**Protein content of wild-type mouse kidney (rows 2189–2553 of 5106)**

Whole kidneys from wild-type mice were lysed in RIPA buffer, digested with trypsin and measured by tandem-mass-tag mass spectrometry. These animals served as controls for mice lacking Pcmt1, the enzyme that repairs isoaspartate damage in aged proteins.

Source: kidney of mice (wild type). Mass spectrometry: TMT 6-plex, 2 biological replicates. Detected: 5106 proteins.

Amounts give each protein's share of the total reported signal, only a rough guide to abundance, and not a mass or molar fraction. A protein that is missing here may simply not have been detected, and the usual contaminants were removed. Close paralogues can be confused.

{"rank": 2189, "gene": "Maip1", "share (ppm)": 61}
{"rank": 2190, "gene": "Ppp1r12a", "share (ppm)": 61}
{"rank": 2191, "gene": "Atp7a", "share (ppm)": 61}
{"rank": 2192, "gene": "Bcl2l13", "share (ppm)": 61}
{"rank": 2193, "gene": "Exoc8", "share (ppm)": 61}
{"rank": 2194, "gene": "Dnajc19", "share (ppm)": 61}
{"rank": 2195, "gene": "Tgtp2", "share (ppm)": 60}
{"rank": 2196, "gene": "Timm23", "share (ppm)": 60}
{"rank": 2197, "gene": "Prkaa2", "share (ppm)": 60}
{"rank": 2198, "gene": "Fn3krp", "share (ppm)": 60}
{"rank": 2199, "gene": "St14", "share (ppm)": 60}
{"rank": 2200, "gene": "Prpf31", "share (ppm)": 60}
{"rank": 2201, "gene": "Tram1", "share (ppm)": 60}
{"rank": 2202, "gene": "Mrpl9", "share (ppm)": 60}
{"rank": 2203, "gene": "Ddx41", "share (ppm)": 60}
{"rank": 2204, "gene": "Slc5a3", "share (ppm)": 60}
{"rank": 2205, "gene": "Tmem33", "share (ppm)": 60}
{"rank": 2206, "gene": "Ripor1", "share (ppm)": 60}
{"rank": 2207, "gene": "Creld1", "share (ppm)": 60}
{"rank": 2208, "gene": "Sgta", "share (ppm)": 60}
{"rank": 2209, "gene": "Gnpda2", "share (ppm)": 60}
{"rank": 2210, "gene": "Gadd45gip1", "share (ppm)": 60}
{"rank": 2211, "gene": "Mia2", "share (ppm)": 60}
{"rank": 2212, "gene": "Sorl1", "share (ppm)": 60}
{"rank": 2213, "gene": "Sec24a", "share (ppm)": 59}
{"rank": 2214, "gene": "Ube2r2", "share (ppm)": 59}
{"rank": 2215, "gene": "Ca15", "share (ppm)": 59}
{"rank": 2216, "gene": "Gstm7", "share (ppm)": 59}
{"rank": 2217, "gene": "Cpq", "share (ppm)": 59}
{"rank": 2218, "gene": "Nt5dc1", "share (ppm)": 59}
{"rank": 2219, "gene": "Slc16a1", "share (ppm)": 59}
{"rank": 2220, "gene": "RtcA", "share (ppm)": 59}
{"rank": 2221, "gene": "Slc27a1", "share (ppm)": 59}
{"rank": 2222, "gene": "Lrrc1", "share (ppm)": 59}
{"rank": 2223, "gene": "Mov10", "share (ppm)": 59}
{"rank": 2224, "gene": "Pbld2", "share (ppm)": 59}
{"rank": 2225, "gene": "Cd47", "share (ppm)": 59}
{"rank": 2226, "gene": "Septin8", "share (ppm)": 58}
{"rank": 2227, "gene": "Plrg1", "share (ppm)": 58}
{"rank": 2228, "gene": "Relch", "share (ppm)": 58}
{"rank": 2229, "gene": "Neu1", "share (ppm)": 58}
{"rank": 2230, "gene": "Nup88", "share (ppm)": 58}
{"rank": 2231, "gene": "Cggbp1", "share (ppm)": 58}
{"rank": 2232, "gene": "Abcf2", "share (ppm)": 58}
{"rank": 2233, "gene": "Cd93", "share (ppm)": 58}
{"rank": 2234, "gene": "Mtfp1", "share (ppm)": 58}
{"rank": 2235, "gene": "Cr1l", "share (ppm)": 58}
{"rank": 2236, "gene": "Vac14", "share (ppm)": 58}
{"rank": 2237, "gene": "Fn1", "share (ppm)": 58}
{"rank": 2238, "gene": "Rac1", "share (ppm)": 58}
{"rank": 2239, "gene": "Nup160", "share (ppm)": 58}
{"rank": 2240, "gene": "Sugt1", "share (ppm)": 58}
{"rank": 2241, "gene": "Ppp2r5e", "share (ppm)": 58}
{"rank": 2242, "gene": "Eif2b2", "share (ppm)": 58}
{"rank": 2243, "gene": "Ttr", "share (ppm)": 58}
{"rank": 2244, "gene": "Sirt2", "share (ppm)": 58}
{"rank": 2245, "gene": "Srr", "share (ppm)": 58}
{"rank": 2246, "gene": "Pawr", "share (ppm)": 57}
{"rank": 2247, "gene": "Glod4", "share (ppm)": 57}
{"rank": 2248, "gene": "Actr10", "share (ppm)": 57}
{"rank": 2249, "gene": "Gmppb", "share (ppm)": 57}
{"rank": 2250, "gene": "Rdh11", "share (ppm)": 57}
{"rank": 2251, "gene": "Cox7a1", "share (ppm)": 57}
{"rank": 2252, "gene": "Armc10", "share (ppm)": 57}
{"rank": 2253, "gene": "Fuca1", "share (ppm)": 57}
{"rank": 2254, "gene": "Kap", "share (ppm)": 57}
{"rank": 2255, "gene": "Chmp5", "share (ppm)": 57}
{"rank": 2256, "gene": "Gmppa", "share (ppm)": 57}
{"rank": 2257, "gene": "Ppp1cb", "share (ppm)": 57}
{"rank": 2258, "gene": "Thoc2", "share (ppm)": 57}
{"rank": 2259, "gene": "H2ac20", "share (ppm)": 57}
{"rank": 2260, "gene": "Rps27l", "share (ppm)": 57}
{"rank": 2261, "gene": "Fga", "share (ppm)": 57}
{"rank": 2262, "gene": "Aamdc", "share (ppm)": 57}
{"rank": 2263, "gene": "Ptpra", "share (ppm)": 57}
{"rank": 2264, "gene": "Aqp1", "share (ppm)": 56}
{"rank": 2265, "gene": "Pla2g4a", "share (ppm)": 56}
{"rank": 2266, "gene": "Rbm3", "share (ppm)": 56}
{"rank": 2267, "gene": "Vta1", "share (ppm)": 56}
{"rank": 2268, "gene": "Acap2", "share (ppm)": 56}
{"rank": 2269, "gene": "Ano6", "share (ppm)": 56}
{"rank": 2270, "gene": "Ces1c", "share (ppm)": 56}
{"rank": 2271, "gene": "Clmn", "share (ppm)": 56}
{"rank": 2272, "gene": "Deptor", "share (ppm)": 56}
{"rank": 2273, "gene": "Hmgn5", "share (ppm)": 56}
{"rank": 2274, "gene": "Agpat1", "share (ppm)": 56}
{"rank": 2275, "gene": "Tm9sf4", "share (ppm)": 56}
{"rank": 2276, "gene": "Lrrc57", "share (ppm)": 56}
{"rank": 2277, "gene": "Coq7", "share (ppm)": 56}
{"rank": 2278, "gene": "Phldb2", "share (ppm)": 56}
{"rank": 2279, "gene": "Tspan9", "share (ppm)": 55}
{"rank": 2280, "gene": "Apoh", "share (ppm)": 55}
{"rank": 2281, "gene": "Adcy6", "share (ppm)": 55}
{"rank": 2282, "gene": "Aip", "share (ppm)": 55}
{"rank": 2283, "gene": "Trappc4", "share (ppm)": 55}
{"rank": 2284, "gene": "Srsf7", "share (ppm)": 55}
{"rank": 2285, "gene": "Cutc", "share (ppm)": 55}
{"rank": 2286, "gene": "Ociad1", "share (ppm)": 55}
{"rank": 2287, "gene": "Ndufa1", "share (ppm)": 55}
{"rank": 2288, "gene": "Erc1", "share (ppm)": 55}
{"rank": 2289, "gene": "Ppl", "share (ppm)": 55}
{"rank": 2290, "gene": "Eif2b1", "share (ppm)": 55}
{"rank": 2291, "gene": "Sh3bgrl3", "share (ppm)": 55}
{"rank": 2292, "gene": "Abcb6", "share (ppm)": 55}
{"rank": 2293, "gene": "Pdlim1", "share (ppm)": 55}
{"rank": 2294, "gene": "Crkl", "share (ppm)": 55}
{"rank": 2295, "gene": "Hsdl1", "share (ppm)": 55}
{"rank": 2296, "gene": "Gatb", "share (ppm)": 54}
{"rank": 2297, "gene": "Pzp", "share (ppm)": 54}
{"rank": 2298, "gene": "Mrpl12", "share (ppm)": 54}
{"rank": 2299, "gene": "Atp2b4", "share (ppm)": 54}
{"rank": 2300, "gene": "Stx4", "share (ppm)": 54}
{"rank": 2301, "gene": "Snrpa1", "share (ppm)": 54}
{"rank": 2302, "gene": "Ptgs1", "share (ppm)": 54}
{"rank": 2303, "gene": "Gcsh", "share (ppm)": 54}
{"rank": 2304, "gene": "Lamtor2", "share (ppm)": 54}
{"rank": 2305, "gene": "Rab9a", "share (ppm)": 54}
{"rank": 2306, "gene": "Brox", "share (ppm)": 54}
{"rank": 2307, "gene": "Rae1", "share (ppm)": 54}
{"rank": 2308, "gene": "Mon2", "share (ppm)": 54}
{"rank": 2309, "gene": "Ctsc", "share (ppm)": 54}
{"rank": 2310, "gene": "Nagk", "share (ppm)": 54}
{"rank": 2311, "gene": "Cryzl1", "share (ppm)": 54}
{"rank": 2312, "gene": "Ctps1", "share (ppm)": 54}
{"rank": 2313, "gene": "Gopc", "share (ppm)": 54}
{"rank": 2314, "gene": "Slc27a4", "share (ppm)": 53}
{"rank": 2315, "gene": "Pnpla6", "share (ppm)": 53}
{"rank": 2316, "gene": "Celf1", "share (ppm)": 53}
{"rank": 2317, "gene": "Wdr5", "share (ppm)": 53}
{"rank": 2318, "gene": "Wdfy3", "share (ppm)": 53}
{"rank": 2319, "gene": "Hpgd", "share (ppm)": 53}
{"rank": 2320, "gene": "Mdp1", "share (ppm)": 53}
{"rank": 2321, "gene": "Gmpr2", "share (ppm)": 53}
{"rank": 2322, "gene": "Med12", "share (ppm)": 53}
{"rank": 2323, "gene": "Pfdn5", "share (ppm)": 53}
{"rank": 2324, "gene": "Acss3", "share (ppm)": 53}
{"rank": 2325, "gene": "Pisd", "share (ppm)": 53}
{"rank": 2326, "gene": "Mrpl21", "share (ppm)": 53}
{"rank": 2327, "gene": "Ppp2r5a", "share (ppm)": 53}
{"rank": 2328, "gene": "Rab3gap2", "share (ppm)": 53}
{"rank": 2329, "gene": "Actr1b", "share (ppm)": 53}
{"rank": 2330, "gene": "Fdps", "share (ppm)": 53}
{"rank": 2331, "gene": "Erh", "share (ppm)": 53}
{"rank": 2332, "gene": "Abcd4", "share (ppm)": 53}
{"rank": 2333, "gene": "Ppm1f", "share (ppm)": 53}
{"rank": 2334, "gene": "Nub1", "share (ppm)": 53}
{"rank": 2335, "gene": "Glyr1", "share (ppm)": 52}
{"rank": 2336, "gene": "Fyco1", "share (ppm)": 52}
{"rank": 2337, "gene": "Spint1", "share (ppm)": 52}
{"rank": 2338, "gene": "Isca1", "share (ppm)": 52}
{"rank": 2339, "gene": "Vps18", "share (ppm)": 52}
{"rank": 2340, "gene": "Hp", "share (ppm)": 52}
{"rank": 2341, "gene": "Lyn", "share (ppm)": 52}
{"rank": 2342, "gene": "Capns1", "share (ppm)": 52}
{"rank": 2343, "gene": "Ncbp2", "share (ppm)": 52}
{"rank": 2344, "gene": "Sun2", "share (ppm)": 52}
{"rank": 2345, "gene": "Snu13", "share (ppm)": 52}
{"rank": 2346, "gene": "Bcs1l", "share (ppm)": 52}
{"rank": 2347, "gene": "Dcaf8", "share (ppm)": 52}
{"rank": 2348, "gene": "Xab2", "share (ppm)": 52}
{"rank": 2349, "gene": "Scyl2", "share (ppm)": 52}
{"rank": 2350, "gene": "Nptn", "share (ppm)": 52}
{"rank": 2351, "gene": "Htt", "share (ppm)": 52}
{"rank": 2352, "gene": "Gid8", "share (ppm)": 52}
{"rank": 2353, "gene": "Rab5b", "share (ppm)": 52}
{"rank": 2354, "gene": "Wasl", "share (ppm)": 52}
{"rank": 2355, "gene": "Ifit1", "share (ppm)": 51}
{"rank": 2356, "gene": "Dynlrb1", "share (ppm)": 51}
{"rank": 2357, "gene": "Xpo5", "share (ppm)": 51}
{"rank": 2358, "gene": "Slc22a19", "share (ppm)": 51}
{"rank": 2359, "gene": "Bgn", "share (ppm)": 51}
{"rank": 2360, "gene": "Inpp1", "share (ppm)": 51}
{"rank": 2361, "gene": "Mgst3", "share (ppm)": 51}
{"rank": 2362, "gene": "Hspa13", "share (ppm)": 51}
{"rank": 2363, "gene": "Ubxn6", "share (ppm)": 51}
{"rank": 2364, "gene": "Mtmr12", "share (ppm)": 51}
{"rank": 2365, "gene": "Ank3", "share (ppm)": 51}
{"rank": 2366, "gene": "Faah", "share (ppm)": 51}
{"rank": 2367, "gene": "Csnk1e", "share (ppm)": 51}
{"rank": 2368, "gene": "Faf1", "share (ppm)": 51}
{"rank": 2369, "gene": "Hdac2", "share (ppm)": 51}
{"rank": 2370, "gene": "F11r", "share (ppm)": 51}
{"rank": 2371, "gene": "Dynll1", "share (ppm)": 51}
{"rank": 2372, "gene": "Ttc36", "share (ppm)": 51}
{"rank": 2373, "gene": "Hook1", "share (ppm)": 51}
{"rank": 2374, "gene": "Iigp1", "share (ppm)": 50}
{"rank": 2375, "gene": "Cetn3", "share (ppm)": 50}
{"rank": 2376, "gene": "Eefsec", "share (ppm)": 50}
{"rank": 2377, "gene": "Nudt14", "share (ppm)": 50}
{"rank": 2378, "gene": "Dcn", "share (ppm)": 50}
{"rank": 2379, "gene": "U2surp", "share (ppm)": 50}
{"rank": 2380, "gene": "Pxmp4", "share (ppm)": 50}
{"rank": 2381, "gene": "Cherp", "share (ppm)": 50}
{"rank": 2382, "gene": "Gucy1b1", "share (ppm)": 50}
{"rank": 2383, "gene": "Drap1", "share (ppm)": 50}
{"rank": 2384, "gene": "Mycbp", "share (ppm)": 50}
{"rank": 2385, "gene": "Hscb", "share (ppm)": 50}
{"rank": 2386, "gene": "Nmrk1", "share (ppm)": 50}
{"rank": 2387, "gene": "Nhlrc2", "share (ppm)": 50}
{"rank": 2388, "gene": "Mrpl33", "share (ppm)": 50}
{"rank": 2389, "gene": "Oga", "share (ppm)": 50}
{"rank": 2390, "gene": "Slc44a4", "share (ppm)": 50}
{"rank": 2391, "gene": "Klhdc7a", "share (ppm)": 50}
{"rank": 2392, "gene": "Fbln1", "share (ppm)": 50}
{"rank": 2393, "gene": "Gbp2", "share (ppm)": 50}
{"rank": 2394, "gene": "Ppt1", "share (ppm)": 50}
{"rank": 2395, "gene": "Rragc", "share (ppm)": 50}
{"rank": 2396, "gene": "Banf1", "share (ppm)": 50}
{"rank": 2397, "gene": "Htra2", "share (ppm)": 50}
{"rank": 2398, "gene": "Iqsec2", "share (ppm)": 50}
{"rank": 2399, "gene": "Mrpl14", "share (ppm)": 50}
{"rank": 2400, "gene": "Dsp", "share (ppm)": 50}
{"rank": 2401, "gene": "Kdm1a", "share (ppm)": 50}
{"rank": 2402, "gene": "Snap23", "share (ppm)": 50}
{"rank": 2403, "gene": "Acsl4", "share (ppm)": 50}
{"rank": 2404, "gene": "Yes1", "share (ppm)": 50}
{"rank": 2405, "gene": "Thoc1", "share (ppm)": 49}
{"rank": 2406, "gene": "Arl6", "share (ppm)": 49}
{"rank": 2407, "gene": "Cul4a", "share (ppm)": 49}
{"rank": 2408, "gene": "Vasp", "share (ppm)": 49}
{"rank": 2409, "gene": "Pfdn2", "share (ppm)": 49}
{"rank": 2410, "gene": "Sat2", "share (ppm)": 49}
{"rank": 2411, "gene": "Patj", "share (ppm)": 49}
{"rank": 2412, "gene": "Ptrh2", "share (ppm)": 49}
{"rank": 2413, "gene": "Smchd1", "share (ppm)": 49}
{"rank": 2414, "gene": "Gatd1", "share (ppm)": 49}
{"rank": 2415, "gene": "Entpd1", "share (ppm)": 49}
{"rank": 2416, "gene": "Ctbp2", "share (ppm)": 49}
{"rank": 2417, "gene": "Psmb8", "share (ppm)": 49}
{"rank": 2418, "gene": "Tmem177", "share (ppm)": 49}
{"rank": 2419, "gene": "Srsf9", "share (ppm)": 49}
{"rank": 2420, "gene": "Rab12", "share (ppm)": 49}
{"rank": 2421, "gene": "Cnn1", "share (ppm)": 49}
{"rank": 2422, "gene": "Evpl", "share (ppm)": 49}
{"rank": 2423, "gene": "Lman2l", "share (ppm)": 48}
{"rank": 2424, "gene": "Myl9", "share (ppm)": 48}
{"rank": 2425, "gene": "Ilkap", "share (ppm)": 48}
{"rank": 2426, "gene": "Galnt2", "share (ppm)": 48}
{"rank": 2427, "gene": "Fam234a", "share (ppm)": 48}
{"rank": 2428, "gene": "Ube3c", "share (ppm)": 48}
{"rank": 2429, "gene": "Tollip", "share (ppm)": 48}
{"rank": 2430, "gene": "Map2k2", "share (ppm)": 48}
{"rank": 2431, "gene": "Tns2", "share (ppm)": 48}
{"rank": 2432, "gene": "Mapre3", "share (ppm)": 48}
{"rank": 2433, "gene": "Zpr1", "share (ppm)": 48}
{"rank": 2434, "gene": "Emc3", "share (ppm)": 48}
{"rank": 2435, "gene": "Sorbs2", "share (ppm)": 48}
{"rank": 2436, "gene": "Golga7", "share (ppm)": 48}
{"rank": 2437, "gene": "Denr", "share (ppm)": 48}
{"rank": 2438, "gene": "Pars2", "share (ppm)": 48}
{"rank": 2439, "gene": "Mrps24", "share (ppm)": 48}
{"rank": 2440, "gene": "Mt-Cyb", "share (ppm)": 48}
{"rank": 2441, "gene": "Akr1b8", "share (ppm)": 48}
{"rank": 2442, "gene": "Tpm2", "share (ppm)": 48}
{"rank": 2443, "gene": "Aktip", "share (ppm)": 48}
{"rank": 2444, "gene": "Mgll", "share (ppm)": 48}
{"rank": 2445, "gene": "Top1", "share (ppm)": 48}
{"rank": 2446, "gene": "Cyp20a1", "share (ppm)": 48}
{"rank": 2447, "gene": "Mrpl58", "share (ppm)": 48}
{"rank": 2448, "gene": "Kank2", "share (ppm)": 47}
{"rank": 2449, "gene": "Pex19", "share (ppm)": 47}
{"rank": 2450, "gene": "Ptpn23", "share (ppm)": 47}
{"rank": 2451, "gene": "Tmpo", "share (ppm)": 47}
{"rank": 2452, "gene": "Flad1", "share (ppm)": 47}
{"rank": 2453, "gene": "Anp32e", "share (ppm)": 47}
{"rank": 2454, "gene": "Mob4", "share (ppm)": 47}
{"rank": 2455, "gene": "Slc12a2", "share (ppm)": 47}
{"rank": 2456, "gene": "Pycard", "share (ppm)": 47}
{"rank": 2457, "gene": "Tap2", "share (ppm)": 47}
{"rank": 2458, "gene": "Mrps28", "share (ppm)": 47}
{"rank": 2459, "gene": "Mrps10", "share (ppm)": 47}
{"rank": 2460, "gene": "Rab5a", "share (ppm)": 47}
{"rank": 2461, "gene": "Nsdhl", "share (ppm)": 47}
{"rank": 2462, "gene": "Lmbrd2", "share (ppm)": 47}
{"rank": 2463, "gene": "Pgap1", "share (ppm)": 47}
{"rank": 2464, "gene": "Tiprl", "share (ppm)": 47}
{"rank": 2465, "gene": "Mtdh", "share (ppm)": 47}
{"rank": 2466, "gene": "Tns3", "share (ppm)": 47}
{"rank": 2467, "gene": "Dus3l", "share (ppm)": 47}
{"rank": 2468, "gene": "Prcp", "share (ppm)": 47}
{"rank": 2469, "gene": "Tbc1d15", "share (ppm)": 47}
{"rank": 2470, "gene": "Gale", "share (ppm)": 47}
{"rank": 2471, "gene": "Galnt3", "share (ppm)": 47}
{"rank": 2472, "gene": "Ddx39a", "share (ppm)": 46}
{"rank": 2473, "gene": "Mcu", "share (ppm)": 46}
{"rank": 2474, "gene": "Enpp6", "share (ppm)": 46}
{"rank": 2475, "gene": "Mrpl50", "share (ppm)": 46}
{"rank": 2476, "gene": "Trappc5", "share (ppm)": 46}
{"rank": 2477, "gene": "Mcm4", "share (ppm)": 46}
{"rank": 2478, "gene": "Pdcd4", "share (ppm)": 46}
{"rank": 2479, "gene": "Mbd2", "share (ppm)": 46}
{"rank": 2480, "gene": "Nt5c3b", "share (ppm)": 46}
{"rank": 2481, "gene": "Ftl1", "share (ppm)": 46}
{"rank": 2482, "gene": "Slc25a46", "share (ppm)": 46}
{"rank": 2483, "gene": "Ifi30", "share (ppm)": 46}
{"rank": 2484, "gene": "Prune1", "share (ppm)": 46}
{"rank": 2485, "gene": "Ankrd28", "share (ppm)": 46}
{"rank": 2486, "gene": "Anks4b", "share (ppm)": 46}
{"rank": 2487, "gene": "Tmed1", "share (ppm)": 46}
{"rank": 2488, "gene": "Pkn2", "share (ppm)": 46}
{"rank": 2489, "gene": "Luc7l3", "share (ppm)": 45}
{"rank": 2490, "gene": "Trappc13", "share (ppm)": 45}
{"rank": 2491, "gene": "Atp6v0c", "share (ppm)": 45}
{"rank": 2492, "gene": "Pspc1", "share (ppm)": 45}
{"rank": 2493, "gene": "Sarnp", "share (ppm)": 45}
{"rank": 2494, "gene": "Atxn2", "share (ppm)": 45}
{"rank": 2495, "gene": "Ngly1", "share (ppm)": 45}
{"rank": 2496, "gene": "Commd3", "share (ppm)": 45}
{"rank": 2497, "gene": "Ppp2r2a", "share (ppm)": 45}
{"rank": 2498, "gene": "Sidt2", "share (ppm)": 45}
{"rank": 2499, "gene": "Top3b", "share (ppm)": 45}
{"rank": 2500, "gene": "Parl", "share (ppm)": 45}
{"rank": 2501, "gene": "Zc3h15", "share (ppm)": 45}
{"rank": 2502, "gene": "Selenot", "share (ppm)": 45}
{"rank": 2503, "gene": "Dars2", "share (ppm)": 45}
{"rank": 2504, "gene": "Ndufaf5", "share (ppm)": 45}
{"rank": 2505, "gene": "Trip10", "share (ppm)": 45}
{"rank": 2506, "gene": "Dis3", "share (ppm)": 45}
{"rank": 2507, "gene": "Tomm22", "share (ppm)": 44}
{"rank": 2508, "gene": "Brcc3", "share (ppm)": 44}
{"rank": 2509, "gene": "P4ha1", "share (ppm)": 44}
{"rank": 2510, "gene": "Eng", "share (ppm)": 44}
{"rank": 2511, "gene": "Srm", "share (ppm)": 44}
{"rank": 2512, "gene": "Polr2a", "share (ppm)": 44}
{"rank": 2513, "gene": "Nelfcd", "share (ppm)": 44}
{"rank": 2514, "gene": "Pdlim2", "share (ppm)": 44}
{"rank": 2515, "gene": "Slc13a3", "share (ppm)": 44}
{"rank": 2516, "gene": "Nes", "share (ppm)": 44}
{"rank": 2517, "gene": "Actr1a", "share (ppm)": 44}
{"rank": 2518, "gene": "Ptbp3", "share (ppm)": 44}
{"rank": 2519, "gene": "Capza1", "share (ppm)": 44}
{"rank": 2520, "gene": "H1-1", "share (ppm)": 44}
{"rank": 2521, "gene": "Skic8", "share (ppm)": 44}
{"rank": 2522, "gene": "Rbm15", "share (ppm)": 44}
{"rank": 2523, "gene": "Htatsf1", "share (ppm)": 44}
{"rank": 2524, "gene": "Washc5", "share (ppm)": 44}
{"rank": 2525, "gene": "Tgfb1i1", "share (ppm)": 44}
{"rank": 2526, "gene": "Nfkb1", "share (ppm)": 44}
{"rank": 2527, "gene": "Pgpep1", "share (ppm)": 44}
{"rank": 2528, "gene": "Gamt", "share (ppm)": 44}
{"rank": 2529, "gene": "Xrcc6", "share (ppm)": 44}
{"rank": 2530, "gene": "Golga5", "share (ppm)": 43}
{"rank": 2531, "gene": "Bag5", "share (ppm)": 43}
{"rank": 2532, "gene": "Fhit", "share (ppm)": 43}
{"rank": 2533, "gene": "Pard6b", "share (ppm)": 43}
{"rank": 2534, "gene": "Lsm8", "share (ppm)": 43}
{"rank": 2535, "gene": "Ptpmt1", "share (ppm)": 43}
{"rank": 2536, "gene": "Cert1", "share (ppm)": 43}
{"rank": 2537, "gene": "Fuca2", "share (ppm)": 43}
{"rank": 2538, "gene": "Fam136a", "share (ppm)": 43}
{"rank": 2539, "gene": "Ociad2", "share (ppm)": 43}
{"rank": 2540, "gene": "Arid1a", "share (ppm)": 43}
{"rank": 2541, "gene": "Coq4", "share (ppm)": 43}
{"rank": 2542, "gene": "Jak1", "share (ppm)": 43}
{"rank": 2543, "gene": "Fxyd2", "share (ppm)": 43}
{"rank": 2544, "gene": "Tcn2", "share (ppm)": 43}
{"rank": 2545, "gene": "Rnmt", "share (ppm)": 43}
{"rank": 2546, "gene": "Cd38", "share (ppm)": 43}
{"rank": 2547, "gene": "Gltp", "share (ppm)": 43}
{"rank": 2548, "gene": "Myh14", "share (ppm)": 43}
{"rank": 2549, "gene": "Slc16a7", "share (ppm)": 43}
{"rank": 2550, "gene": "Pakap", "share (ppm)": 43}
{"rank": 2551, "gene": "Atpaf2", "share (ppm)": 43}
{"rank": 2552, "gene": "Ciapin1", "share (ppm)": 43}
{"rank": 2553, "gene": "Arhgef16", "share (ppm)": 43}